== Aspartate aminotransferase (BT_1476) in Bacteroides thetaiotaomicron ==

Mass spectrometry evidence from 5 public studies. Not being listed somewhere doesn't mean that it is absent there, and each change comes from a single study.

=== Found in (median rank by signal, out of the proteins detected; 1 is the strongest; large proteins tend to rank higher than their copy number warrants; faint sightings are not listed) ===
  cultured cells [no. 690 of 1900 (4 studies, 540 to 890)]
  cultured cells (Bacteroides thetaiotaomicron with Agathobacter rectalis) [no. 890 of 2000 (1 study)]

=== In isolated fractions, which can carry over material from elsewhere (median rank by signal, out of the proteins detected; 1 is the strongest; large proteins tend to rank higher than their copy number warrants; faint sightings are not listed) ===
  cultured cells, membranes [no. 68 of 3200 (1 study)]